## Probable glycolate oxidase iron-sulfur subunit (glcF) in Bacillus subtilis

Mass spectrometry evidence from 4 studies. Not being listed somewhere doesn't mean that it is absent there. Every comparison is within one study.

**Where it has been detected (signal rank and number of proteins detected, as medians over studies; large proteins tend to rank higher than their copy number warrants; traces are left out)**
  cultured cells: rank 820 of 1800 (3 studies, 450 to 1200)

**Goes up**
  pellicle biofilm of Bacillus subtilis NCIB 3610 | 32 h vs 8 h of biofilm growth | 2.3-fold (n=3)

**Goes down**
  Bacillus subtilis cultures grown in LB medium at 37 °C | 30 min at 54 °C vs before heat shock, wild type | 3.1-fold (n=3)
  Bacillus subtilis cultures grown in LB medium at 37 °C | 30 min at 54 °C vs before heat shock, ymcA deletion | 2.3-fold (n=3)
  Bacillus subtilis cultures grown in LB medium at 37 °C | 60 min at 54 °C vs before heat shock, ymcA deletion | 2.6-fold (n=3)
  Bacillus subtilis 168 cells grown in LB | ymcA deletion vs wild type, late exponential phase | 1.9-fold (n=4)